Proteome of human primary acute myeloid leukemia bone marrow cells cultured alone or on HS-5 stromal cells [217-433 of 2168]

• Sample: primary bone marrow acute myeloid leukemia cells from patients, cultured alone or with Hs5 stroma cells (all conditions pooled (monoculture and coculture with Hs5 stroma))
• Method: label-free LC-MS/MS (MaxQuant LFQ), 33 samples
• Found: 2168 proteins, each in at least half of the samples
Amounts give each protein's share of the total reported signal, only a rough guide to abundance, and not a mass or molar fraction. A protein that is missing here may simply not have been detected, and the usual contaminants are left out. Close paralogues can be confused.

• HNRNPA0	0.087%
• UQCRC2	0.087%
• RCC2	0.087%
• COTL1	0.087%
• RPS7	0.086%
• EIF3A	0.086%
• IMMT	0.086%
• UQCRC1	0.086%
• ARPC1B	0.085%
• HCLS1	0.085%, found in 32 of 33
• EIF4A3	0.084%
• TPM4	0.082%, found in 31 of 33
• RUVBL2	0.082%
• ACAT1	0.082%
• RPS4X	0.081%
• ERH	0.081%
• HNRNPH3	0.081%
• RALY	0.081%, found in 31 of 33
• DLD	0.08%, found in 32 of 33
• PSMA6	0.08%
• SRSF7	0.08%
• RAC2	0.079%, found in 31 of 33
• ATIC	0.079%
• SRSF2	0.078%, found in 31 of 33
• SSB	0.078%
• RPS20	0.078%, found in 31 of 33
• HNRNPF	0.077%
• FERMT3	0.077%
• ECHS1	0.077%
• PSAP	0.077%
• COX5A	0.077%, found in 31 of 33
• CTSB	0.077%, found in 32 of 33
• HSD17B4	0.077%
• ARPC3	0.077%
• IMPDH2	0.076%
• YWHAH	0.076%
• PARP1	0.075%
• SNRPB/SNRPN	0.075%
• SDHA	0.075%
• HINT1	0.075%, found in 32 of 33
• LRPPRC	0.074%
• PPP2R1A	0.074%
• COX5B	0.073%
• MCM2	0.073%
• MCM6	0.073%
• TPP1	0.072%, found in 32 of 33
• PABPC1	0.072%
• UBE2N	0.072%
• MCM7	0.071%
• RPL12	0.071%
• GPX1	0.071%
• RPS25	0.071%, found in 31 of 33
• RAB7A	0.07%
• HSD17B10	0.07%
• TMSB10	0.07%, found in 29 of 33
• RUVBL1	0.07%, found in 31 of 33
• PSME2	0.069%
• HNRNPH1	0.069%
• TXNDC5	0.069%
• GSN	0.069%, found in 29 of 33
• MCM3	0.069%
• NOP56	0.068%
• ACO2	0.068%
• SSBP1	0.068%
• ST13/ST13P4/ST13P5	0.067%, found in 32 of 33
• ANP32B	0.067%
• HSPA4	0.067%
• LASP1	0.066%
• HP1BP3	0.066%
• FASN	0.066%
• H2AZ2/H2AZ1	0.066%, found in 31 of 33
• HNRNPAB	0.066%
• RPL13A	0.066%
• RPL10A	0.065%, found in 31 of 33
• B2M	0.065%
• RBM14	0.065%
• PAICS	0.065%
• RNASE3	0.065%, found in 26 of 33
• CS	0.065%
• PRDX2	0.064%, found in 31 of 33
• TPR	0.064%
• ELAVL1	0.063%
• DDOST	0.063%
• SF3A1	0.063%
• PSMA1	0.063%, found in 32 of 33
• SF3B2	0.063%, found in 32 of 33
• ERP29	0.062%
• IDH1	0.062%
• RPS6	0.062%, found in 32 of 33
• SNRPD2	0.062%
• MCM4	0.062%
• RTCB	0.062%, found in 32 of 33
• PRPF19	0.061%, found in 31 of 33
• BANF1	0.061%
• PGM2	0.061%, found in 31 of 33
• DDX1	0.06%
• AKR1A1	0.06%
• APRT	0.06%
• TPT1	0.06%, found in 32 of 33
• RPL32	0.06%
• PRTN3	0.06%, found in 28 of 33
• ACAA2	0.06%, found in 31 of 33
• ATP5F1C	0.06%, found in 31 of 33
• GART	0.059%
• SPTBN1	0.059%, found in 32 of 33
• VAT1	0.059%
• EPRS1	0.059%
• CD44	0.059%
• FKBP5	0.059%
• RPL10	0.059%, found in 32 of 33
• ATP5F1D	0.059%, found in 30 of 33
• ETFB	0.059%, found in 31 of 33
• SHMT2	0.058%, found in 32 of 33
• GOT2	0.058%
• FAM98B	0.058%, found in 30 of 33
• APEX1	0.058%
• GLO1	0.058%
• DDX5	0.058%
• RPL9	0.058%
• ILF2	0.057%
• ATP6V1A	0.057%
• RPL15	0.057%, found in 31 of 33
• ATP5PD	0.057%, found in 32 of 33
• ANXA7	0.056%
• ARPC5	0.056%, found in 31 of 33
• DDB1	0.056%
• RPL8	0.056%, found in 31 of 33
• RPS14	0.056%
• MAN2B1	0.055%
• CANX	0.055%, found in 32 of 33
• EZR	0.055%
• ANXA11	0.055%
• CYCS	0.055%, found in 32 of 33
• FBL	0.054%, found in 32 of 33
• RBMX	0.054%, found in 31 of 33
• EIF2S3/EIF2S3B	0.054%
• HADH	0.054%
• PSMA7	0.053%
• CDC42	0.053%
• HNRNPR	0.053%
• GRB2	0.053%, found in 32 of 33
• STMN1	0.053%, found in 32 of 33
• CAPZA1	0.052%
• VDAC3	0.052%
• HDGF	0.052%
• SNRNP200	0.052%
• ADA	0.052%, found in 28 of 33
• GATD3	0.052%
• COX4I1	0.052%, found in 31 of 33
• SRP9	0.052%
• PSMA5	0.05%
• RPL14	0.05%
• PHGDH	0.05%, found in 32 of 33
• EIF3C	0.049%
• RPL19	0.049%, found in 29 of 33
• PSMB1	0.049%, found in 32 of 33
• PSMA4	0.049%
• NACA	0.049%, found in 31 of 33
• APMAP	0.048%
• RPL24	0.048%, found in 28 of 33
• WARS1	0.048%
• MCM5	0.048%
• SERBP1	0.048%, found in 32 of 33
• ESD	0.047%
• MVP	0.047%
• RPS13	0.047%, found in 31 of 33
• EFTUD2	0.047%
• SRSF6	0.046%, found in 32 of 33
• UGGT1	0.046%
• CSTB	0.046%, found in 32 of 33
• GNB1	0.046%
• SH3BGRL	0.046%, found in 31 of 33
• PSMD2	0.046%
• CTSC	0.045%
• RPS21	0.045%, found in 32 of 33
• ALYREF	0.045%, found in 30 of 33
• SLC25A5	0.045%
• ANPEP	0.045%, found in 31 of 33
• RPL28	0.045%
• PSMA3	0.045%, found in 31 of 33
• RPS15A	0.045%, found in 31 of 33
• DHX15	0.044%
• LAP3	0.044%, found in 32 of 33
• SUPT16H	0.044%, found in 32 of 33
• GLUD1	0.044%
• FKBP4	0.044%, found in 32 of 33
• GSTK1	0.044%
• U2AF1/U2AF1L4	0.044%, found in 32 of 33
• ADH5	0.044%
• PSMD11	0.044%
• SARNP	0.044%, found in 30 of 33
• ZYX	0.044%
• MAPRE1	0.044%
• RPS17	0.043%
• ATP6V1B2	0.043%
• COPA	0.043%
• LAMP2	0.043%, found in 32 of 33
• EIF3I	0.043%
• EIF3B	0.042%
• VPS35	0.042%
• TRA2B	0.042%
• RPL30	0.042%
• DPYSL2	0.042%, found in 31 of 33
• RPL18A	0.042%
• SEPTIN2	0.042%
• PSMC2	0.042%
• MYO1G	0.041%
• ARCN1	0.041%
• PSMD13	0.041%
• CAND1	0.041%
• SF3B3	0.041%
• NNT	0.041%, found in 30 of 33
• SYNCRIP	0.041%
• NDUFS1	0.041%
• CCAR2	0.04%
• RPA1	0.04%
• ARF1/ARF3	0.04%